Pseudomonas aeruginosa PA14_72220, Amino acid abc transporter substrate-binding paat family protein

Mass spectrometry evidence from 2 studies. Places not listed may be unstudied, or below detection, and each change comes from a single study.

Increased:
• Pseudomonas aeruginosa UCBPP-PA14 cells in MOPS minimal medium | nutrient-replete growth vs 48 h nitrogen starvation | 460× (n=4)
• Pseudomonas aeruginosa PA14 liquid cultures | 3 h vs 1 h of growth | 2× (n=4)

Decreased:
• Pseudomonas aeruginosa UCBPP-PA14 cells in MOPS minimal medium | 24 h carbon starvation (after nitrogen starvation) vs 48 h nitrogen starvation | quantified only in Nitrogen starved (n=4)
• Pseudomonas aeruginosa PA14 liquid cultures | 10 h vs 1 h of growth | 1.5× (n=4)